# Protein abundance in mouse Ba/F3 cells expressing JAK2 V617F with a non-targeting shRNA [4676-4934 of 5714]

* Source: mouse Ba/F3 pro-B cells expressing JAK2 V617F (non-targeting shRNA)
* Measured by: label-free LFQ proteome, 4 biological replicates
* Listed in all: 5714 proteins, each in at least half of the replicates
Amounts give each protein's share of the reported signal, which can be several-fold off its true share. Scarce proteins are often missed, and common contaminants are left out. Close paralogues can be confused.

rank	gene_name	name	abundance (ppm)	seen_in
4676	Clspn	Claspin	6.2	4/4
4677	Selenoo	Protein adenylyltransferase SelO, mitochondrial	6.2	4/4
4678	Sp2	Transcription factor Sp2	6.2	4/4
4679	Nsmce2	E3 SUMO-protein ligase NSE2	6.2	3/4
4680	Rnf31	E3 ubiquitin-protein ligase RNF31	6.2	4/4
4681	Rrn3	RNA polymerase I-specific transcription initiation factor RRN3	6.2	4/4
4682	Map7d1	MAP7 domain containing 1	6.2	4/4
4683	Klhl11	Kelch-like protein 11	6.2	4/4
4684	Znf592	Zinc finger protein 592	6.2	4/4
4685	Arln	Sarcoplasmic/endoplasmic reticulum calcium ATPase regulator ARLN	6.2	4/4
4686	Osbpl11	Oxysterol-binding protein-related protein 11	6.2	4/4
4687	Cbx8	Chromobox protein homolog 8	6.2	4/4
4688	Fbxo38	F-box only protein 38	6.2	4/4
4689	Dhx35	Probable ATP-dependent RNA helicase DHX35	6.2	4/4
4690	Ggt1	Glutathione hydrolase 1 proenzyme	6.1	4/4
4691	Itgav	Integrin alpha-V	6.1	4/4
4692	Rp2	Protein XRP2	6.1	4/4
4693	Echdc3	Enoyl-CoA hydratase domain-containing protein 3, mitochondrial	6.1	4/4
4694	Hcfc2	Host cell factor 2	6.1	4/4
4695	Bad	Bcl2-associated agonist of cell death	6.1	4/4
4696	Tmem160	Transmembrane protein 160	6.1	4/4
4697	Ldb1	LIM domain-binding protein 1	6.1	4/4
4698	Fbxl8	F-box/LRR-repeat protein 8	6.1	4/4
4699	Spin1	Spindlin-1	6	4/4
4700	Smyd3	Histone-lysine N-methyltransferase SMYD3	6	4/4
4701	Igfbp4	Insulin-like growth factor-binding protein 4	6	4/4
4702	Sgo2a	Shugoshin 2A	6	3/4
4703	Exog	Nuclease EXOG, mitochondrial	6	4/4
4704	Wdr83	WD repeat domain-containing protein 83	6	4/4
4705	Jmy	Junction-mediating and -regulatory protein	6	4/4
4706	Angel2	Protein angel homolog 2	6	4/4
4707	Thap11	THAP domain-containing protein 11	6	4/4
4708	Lrrc1	Leucine-rich repeat-containing protein 1	5.9	4/4
4709	Tmem223	Transmembrane protein 223	5.9	4/4
4710	Frmd8	FERM domain-containing protein 8	5.9	4/4
4711	Wdtc1	WD and tetratricopeptide repeats protein 1	5.9	4/4
4712	Vars2	Valine--tRNA ligase, mitochondrial	5.9	4/4
4713	Plaat3	Phospholipase A and acyltransferase 3	5.9	4/4
4714	Hexim2	Protein HEXIM2	5.9	4/4
4715	Rgs19	Regulator of G-protein signaling 19	5.9	4/4
4716	Pnisr	Arginine/serine-rich protein PNISR	5.9	4/4
4717	Sacs	Sacsin	5.9	3/4
4718	Ndufaf5	Arginine-hydroxylase NDUFAF5, mitochondrial	5.9	4/4
4719	Kifc5b	Kinesin-like protein	5.9	4/4
4720	B4galt1	Beta-1,4-galactosyltransferase 1	5.9	4/4
4721	Ak6	Adenylate kinase isoenzyme 6	5.9	4/4
4722	Tcirg1	V-type proton ATPase subunit a	5.8	4/4
4723	Pank1	Pantothenate kinase 1	5.8	4/4
4724	Mlst8	Target of rapamycin complex subunit LST8	5.8	4/4
4725	Slc35a1	CMP-sialic acid transporter	5.8	4/4
4726	Clcn5	H(+)/Cl(-) exchange transporter 5	5.8	4/4
4727	Kif3b	Kinesin-like protein KIF3B	5.8	4/4
4728	Necap1	Adaptin ear-binding coat-associated protein 1	5.8	4/4
4729	Atp11b	Phospholipid-transporting ATPase IF	5.8	4/4
4730	Pars2	Probable proline--tRNA ligase, mitochondrial	5.8	4/4
4731	5730455P16Rik	Protein Njmu-R1	5.8	4/4
4732	Pag1	Phosphoprotein associated with glycosphingolipid-enriched microdomains 1	5.8	4/4
4733	Pdzd11	PDZ domain-containing protein 11	5.8	3/4
4734	Rab4b	Ras-related protein Rab-4B	5.7	4/4
4735	Nckipsd	NCK-interacting protein with SH3 domain	5.7	4/4
4736	Sgf29	SAGA-associated factor 29	5.7	4/4
4737	Tbc1d4	TBC1 domain family member 4	5.7	4/4
4738	Prepl	Prolyl endopeptidase-like	5.7	4/4
4739	Nufip1	FMR1-interacting protein NUFIP1	5.7	4/4
4740	Brf1	Transcription factor IIIB 90 kDa subunit	5.7	4/4
4741	Stk11	Serine/threonine-protein kinase STK11	5.7	4/4
4742	Wdr62	WD repeat-containing protein 62	5.7	4/4
4743	Gpatch1	G patch domain-containing protein 1	5.7	4/4
4744	Mzt1	Mitotic-spindle organizing protein 1	5.6	3/4
4745	Irf2	Interferon regulatory factor 2	5.6	4/4
4746	Jund	Transcription factor JunD	5.6	4/4
4747	Slc16a6	Monocarboxylate transporter 7	5.6	4/4
4748	Ap4e1	AP-4 complex subunit epsilon-1	5.6	4/4
4749	Leng8	Leukocyte receptor cluster member 8 homolog	5.6	4/4
4750	Prcp	Lysosomal Pro-X carboxypeptidase	5.6	4/4
4751	Mtif2	Translation initiation factor IF-2, mitochondrial	5.6	4/4
4752	Nudt19	Acyl-coenzyme A diphosphatase NUDT19	5.6	4/4
4753	Baiap2	BAR/IMD domain-containing adapter protein 2	5.6	4/4
4754	Ddx11	ATP-dependent DNA helicase DDX11	5.6	4/4
4755	Dnajb12	DnaJ homolog subfamily B member 12	5.6	4/4
4756	Pole2	DNA polymerase epsilon subunit 2	5.6	4/4
4757	Dph7	Diphthine methyltransferase	5.6	4/4
4758	Vamp4	Vesicle-associated membrane protein 4	5.6	4/4
4759	Med31	Mediator of RNA polymerase II transcription subunit 31	5.6	4/4
4760	Mrm1	rRNA methyltransferase 1, mitochondrial	5.6	4/4
4761	Timm17a	Mitochondrial import inner membrane translocase subunit Tim17-A	5.6	4/4
4762	Spns3	Protein spinster homolog 3	5.6	4/4
4763	Aldh6a1	Methylmalonate-semialdehyde/malonate-semialdehyde dehydrogenase [acylating], mitochondrial	5.5	4/4
4764	Mtnd5	NADH-ubiquinone oxidoreductase chain 5	5.5	4/4
4765	Palm	Paralemmin-1	5.5	4/4
4766	Sgpl1	Sphingosine-1-phosphate lyase 1	5.5	3/4
4767	Trim24	Transcription intermediary factor 1-alpha	5.5	4/4
4768	Foxp1	Forkhead box protein P1	5.5	4/4
4769	Tmem237	Transmembrane protein 237	5.5	4/4
4770	Otud7b	OTU domain-containing protein 7B	5.5	4/4
4771	Amdhd2	N-acetylglucosamine-6-phosphate deacetylase	5.5	4/4
4772	Atg5	Autophagy protein 5	5.5	4/4
4773	Med19	Mediator of RNA polymerase II transcription subunit 19	5.5	4/4
4774	Cenpc	Centromere protein C	5.5	4/4
4775	Cep20	Centrosomal protein 20	5.5	4/4
4776	Ska1	SKA complex subunit 1	5.5	4/4
4777	Med25	Mediator of RNA polymerase II transcription subunit 25	5.5	4/4
4778	Cript	Cysteine-rich PDZ-binding protein	5.5	3/4
4779	Abhd11	sn-1-specific diacylglycerol lipase ABHD11	5.5	4/4
4780	Anks1a	Ankyrin repeat and SAM domain-containing protein 1A	5.5	4/4
4781	Rpp25l	Ribonuclease P protein subunit p25-like protein	5.5	4/4
4782	Stk38l	Serine/threonine-protein kinase 38-like	5.5	4/4
4783	Cabin1	Calcineurin-binding protein cabin-1	5.5	3/4
4784	Phkb	Phosphorylase b kinase regulatory subunit beta	5.4	4/4
4785	Rdh14	Retinol dehydrogenase 14	5.4	4/4
4786	Rsbn1	Lysine-specific demethylase 9	5.4	4/4
4787	Rbm43	RNA-binding protein 43	5.4	4/4
4788	Ing4	Inhibitor of growth protein 4	5.4	4/4
4789	Mapkapk3	MAP kinase-activated protein kinase 3	5.4	4/4
4790	Smim15	Small integral membrane protein 15	5.4	4/4
4791	Tnks	Poly [ADP-ribose] polymerase tankyrase-1	5.4	3/4
4792	Zhx2	Zinc fingers and homeoboxes protein 2	5.4	4/4
4793	Xxylt1	Xyloside xylosyltransferase 1	5.4	4/4
4794	Oxnad1	Oxidoreductase NAD-binding domain-containing protein 1	5.4	4/4
4795	Alkbh7	Alpha-ketoglutarate-dependent dioxygenase alkB homolog 7, mitochondrial	5.4	4/4
4796	Pip5k1a	Phosphatidylinositol 4-phosphate 5-kinase type-1 alpha	5.4	4/4
4797	Trappc2l	Trafficking protein particle complex subunit 2-like protein	5.4	4/4
4798	Foxred1	FAD-dependent oxidoreductase domain-containing protein 1	5.4	4/4
4799	Cnot6l	CCR4-NOT transcription complex subunit 6-like	5.4	4/4
4800	Q9CQ90	Uncharacterized protein C9orf85 homolog	5.4	4/4
4801	Ero1b	ERO1-like protein beta	5.4	4/4
4802	Pex3	Peroxisomal biogenesis factor 3	5.4	4/4
4803	Vwa8	von Willebrand factor A domain-containing protein 8	5.3	4/4
4804	Bpgm	Bisphosphoglycerate mutase	5.3	4/4
4805	Rint1	RAD50-interacting protein 1	5.3	4/4
4806	Slc25a51	Mitochondrial nicotinamide adenine dinucleotide transporter SLC25A51	5.3	4/4
4807	P3h1	Prolyl 3-hydroxylase 1	5.3	4/4
4808	Rad17	Cell cycle checkpoint protein RAD17	5.3	4/4
4809	Cdipt	CDP-diacylglycerol--inositol 3-phosphatidyltransferase	5.3	4/4
4810	Alg8	Dolichyl pyrophosphate Glc1Man9GlcNAc2 alpha-1,3-glucosyltransferase	5.3	4/4
4811	Znhit2	Zinc finger HIT domain-containing protein 2	5.3	4/4
4812	Mfge8	Lactadherin	5.3	4/4
4813	Itprid2	Protein ITPRID2	5.3	4/4
4814	Rab33b	Ras-related protein Rab-33B	5.3	4/4
4815	Dmac1	Distal membrane-arm assembly complex protein 1	5.3	4/4
4816	Tyw1	S-adenosyl-L-methionine-dependent tRNA 4-demethylwyosine synthase TYW1	5.3	4/4
4817	Scrn3	Secernin-3	5.3	4/4
4818	Narf	Nuclear prelamin A recognition factor	5.3	4/4
4819	Tsen34	tRNA-splicing endonuclease subunit Sen34	5.2	4/4
4820	Cyb5r4	Cytochrome b5 reductase 4	5.2	4/4
4821	Atp9b	Probable phospholipid-transporting ATPase IIB	5.2	4/4
4822	Ppp3cb	Serine/threonine-protein phosphatase 2B catalytic subunit beta isoform	5.2	4/4
4823	Ice2	Little elongation complex subunit 2	5.2	4/4
4824	Akr1b8	Aldose reductase-related protein 2	5.2	4/4
4825	Alg13	UDP-N-acetylglucosamine transferase subunit ALG13	5.2	4/4
4826	Ccdc127	Coiled-coil domain-containing protein 127	5.2	4/4
4827	Naa30	N-alpha-acetyltransferase 30	5.2	4/4
4828	Arl8a	ADP-ribosylation factor-like protein 8A	5.2	4/4
4829	Nf2	Merlin	5.2	4/4
4830	Tnrc6b	Trinucleotide repeat-containing gene 6B protein	5.2	4/4
4831	Polr3a	DNA-directed RNA polymerase	5.1	4/4
4832	Bloc1s1	Biogenesis of lysosome-related organelles complex 1 subunit 1	5.1	4/4
4833	Tubb1	Tubulin beta-1 chain	5.1	4/4
4834	Pcgf6	Polycomb group RING finger protein 6	5.1	4/4
4835	Macroh2a2	Core histone macro-H2A.2	5.1	4/4
4836	Mtnd1	NADH-ubiquinone oxidoreductase chain 1	5.1	4/4
4837	Resf1	Retroelement silencing factor 1	5.1	4/4
4838	Hemk2	Methyltransferase HEMK2	5.1	4/4
4839	Phf23	PHD finger protein 23	5.1	4/4
4840	Glul	Glutamine synthetase	5.1	4/4
4841	mt-Nd2	NADH-ubiquinone oxidoreductase chain 2	5.1	4/4
4842	Card19	Caspase recruitment domain-containing protein 19	5.1	4/4
4843	Mpdu1	Mannose-P-dolichol utilization defect 1 protein	5.1	4/4
4844	Pi4k2a	Phosphatidylinositol 4-kinase type 2-alpha	5.1	4/4
4845	Rad54l2	Helicase ARIP4	5.1	4/4
4846	Adgre1	Adhesion G protein-coupled receptor E1	5.1	4/4
4847	Slc11a2	Natural resistance-associated macrophage protein 2	5.1	4/4
4848	Cdkal1	Threonylcarbamoyladenosine tRNA methylthiotransferase	5.1	4/4
4849	St3gal4	CMP-N-acetylneuraminate-beta-galactosamide-alpha-2,3-sialyltransferase 4	5.1	4/4
4850	Wars2	Tryptophan--tRNA ligase, mitochondrial	5.1	4/4
4851	Psd4	PH and SEC7 domain-containing protein 4	5	4/4
4852	Fam120c	Constitutive coactivator of PPAR-gamma-like protein 2	5	4/4
4853	Rufy3	Protein RUFY3	5	4/4
4854	Entpd6	Ectonucleoside triphosphate diphosphohydrolase 6	5	4/4
4855	Gmnn	Geminin	5	4/4
4856	Polr3f	DNA-directed RNA polymerase III subunit RPC6	5	4/4
4857	Sdf2	Stromal cell-derived factor 2	5	4/4
4858	Ckap2l	Cytoskeleton-associated protein 2-like	5	4/4
4859	Tbp/Tbpl2	TATA-box-binding protein	5	4/4
4860	Trim14	Tripartite motif-containing protein 14	5	4/4
4861	Wwp2	NEDD4-like E3 ubiquitin-protein ligase WWP2	5	4/4
4862	Edem3	ER degradation-enhancing alpha-mannosidase-like protein 3	5	4/4
4863	Pdlim2	PDZ and LIM domain protein 2	5	4/4
4864	Bloc1s3	Biogenesis of lysosome-related organelles complex 1 subunit 3	5	4/4
4865	Arhgap11a	Rho GTPase-activating protein 11A	5	4/4
4866	Ing5	Inhibitor of growth protein 5	5	4/4
4867	Lrrk1	Leucine-rich repeat serine/threonine-protein kinase 1	5	4/4
4868	Tefm	Transcription elongation factor, mitochondrial	5	4/4
4869	Ubn2	Ubinuclein-2	5	4/4
4870	Fuca1	Tissue alpha-L-fucosidase	5	4/4
4871	Zmat3	Zinc finger matrin-type protein 3	5	4/4
4872	Rxrb/Rxra/Rxrg	Retinoic acid receptor RXR-beta	5	4/4
4873	Anapc10	Anaphase-promoting complex subunit 10	4.9	3/4
4874	Samd1	Sterile alpha motif domain-containing protein 1	4.9	4/4
4875	Trappc1	Trafficking protein particle complex subunit 1	4.9	4/4
4876	Gid4	Glucose-induced degradation protein 4 homolog	4.9	4/4
4877	Tmem41b	Transmembrane protein 41B	4.9	4/4
4878	Trappc4	Trafficking protein particle complex subunit 4	4.9	4/4
4879	Nepro	Nucleolus and neural progenitor protein	4.9	4/4
4880	Slc39a14	Metal cation symporter ZIP14	4.9	4/4
4881	Thg1l	Probable tRNA(His) guanylyltransferase	4.9	4/4
4882	Cutc	Copper homeostasis protein cutC homolog	4.9	4/4
4883	Slc4a2	Anion exchange protein 2	4.9	4/4
4884	Bin3	Bridging integrator 3	4.9	4/4
4885	P2ry1	P2Y purinoceptor 1	4.9	4/4
4886	Ibtk	Inhibitor of Bruton tyrosine kinase	4.9	4/4
4887	Crbn	Protein cereblon	4.9	4/4
4888	Cdt1	DNA replication factor Cdt1	4.9	4/4
4889	Vcpkmt	Protein N-lysine methyltransferase METTL21D	4.9	4/4
4890	Fcsk	L-fucose kinase	4.8	4/4
4891	Lilrb4a/Lilrb4b	Leukocyte immunoglobulin-like receptor subfamily B member 4A	4.8	4/4
4892	Stim2	Stromal interaction molecule 2	4.8	4/4
4893	Pde4dip	Myomegalin	4.8	4/4
4894	Acd	Adrenocortical dysplasia protein	4.8	4/4
4895	Nup42	Nucleoporin NUP42	4.8	4/4
4896	Twnk	Twinkle mtDNA helicase	4.8	4/4
4897	Caap1	Caspase activity and apoptosis inhibitor 1	4.8	4/4
4898	Plcl2	Inactive phospholipase C-like protein 2	4.8	4/4
4899	Kif7	Kinesin-like protein KIF7	4.8	4/4
4900	Polrmt	DNA-directed RNA polymerase, mitochondrial	4.8	4/4
4901	Mmtag2	Multiple myeloma tumor-associated protein 2 homolog	4.8	4/4
4902	Mcrs1	Microspherule protein 1	4.8	4/4
4903	Tmem258	Dolichyl-diphosphooligosaccharide--protein glycosyltransferase subunit TMEM258	4.8	4/4
4904	3110009E18Rik	UPF0538 protein C2orf76 homolog	4.8	4/4
4905	Mapk8	Mitogen-activated protein kinase 8	4.8	4/4
4906	Mprip	Myosin phosphatase Rho-interacting protein	4.8	4/4
4907	Map3k5	Mitogen-activated protein kinase kinase kinase 5	4.8	4/4
4908	Pwwp3a	PWWP domain-containing DNA repair factor 3A	4.8	4/4
4909	Plekhf2	Pleckstrin homology domain-containing family F member 2	4.8	4/4
4910	Cirbp	Cold-inducible RNA-binding protein	4.8	4/4
4911	Dpcd	Protein DPCD	4.7	4/4
4912	Cnpy4	Protein canopy homolog 4	4.7	4/4
4913	Myo15b	Myosin XVB	4.7	4/4
4914	Trmt13	tRNA:m(4)X modification enzyme TRM13 homolog	4.7	4/4
4915	Fbxo5	F-box only protein 5	4.7	4/4
4916	Sema4c	Semaphorin-4C	4.7	4/4
4917	Phrf1	PHD and RING finger domain-containing protein 1	4.7	4/4
4918	Znf451	E3 SUMO-protein ligase ZNF451	4.7	4/4
4919	Sdhaf4	Succinate dehydrogenase assembly factor 4, mitochondrial	4.7	4/4
4920	Atp6ap2	Renin receptor	4.7	4/4
4921	Gtf2h3	General transcription factor IIH subunit 3	4.7	4/4
4922	Tbrg1	Transforming growth factor beta regulator 1	4.7	4/4
4923	Tbc1d22b	TBC1 domain family, member 22B	4.6	4/4
4924	Abhd17b	Alpha/beta hydrolase domain-containing protein 17B	4.6	4/4
4925	Coq5	2-methoxy-6-polyprenyl-1,4-benzoquinol methylase, mitochondrial	4.6	4/4
4926	Cd79a	B-cell antigen receptor complex-associated protein alpha chain	4.6	4/4
4927	Selenom	Selenoprotein M	4.6	4/4
4928	Ark2n	Protein ARK2N	4.6	4/4
4929	Rab4a	Ras-related protein Rab-4A	4.6	4/4
4930	Katnb1	Katanin p80 WD40 repeat-containing subunit B1	4.6	4/4
4931	Igf1r	Insulin-like growth factor 1 receptor	4.6	4/4
4932	Slc43a1	Large neutral amino acids transporter small subunit 3	4.6	4/4
4933	Mindy3	Ubiquitin carboxyl-terminal hydrolase MINDY-3	4.6	4/4
4934	Erlec1	Endoplasmic reticulum lectin 1	4.6	4/4